## TCA-cycle organic acids in mouse spinal cord after a ketogenic versus a low-fat diet

Adult female C57BL/6J mice were fed a ketogenic diet, very high in fat and nearly free of carbohydrate, or a low-fat control diet for about seven weeks. The ketogenic diet pushes tissues to rely on fatty acids and ketone bodies in place of glucose. Spinal cord pieces were analysed by gas chromatography–mass spectrometry for TCA-cycle organic acids, lactate, glutamate and aspartate, and whether these animals were injured is not stated.

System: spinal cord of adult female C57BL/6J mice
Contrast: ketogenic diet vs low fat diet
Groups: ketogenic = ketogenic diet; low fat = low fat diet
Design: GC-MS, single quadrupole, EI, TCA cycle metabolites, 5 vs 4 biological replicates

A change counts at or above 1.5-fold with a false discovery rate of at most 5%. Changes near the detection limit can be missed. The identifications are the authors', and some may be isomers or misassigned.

Of 12 compounds tested, none was higher and 1 lower in “ketogenic” than in “low fat”.

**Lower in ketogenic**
2-Oxoglutaric acid; 2.2×

2-Oxoglutarate, the TCA intermediate that links the cycle to glutamate, is lower with the ketogenic diet. The high-fat and high-fat, high-sucrose diets show a similar decrease.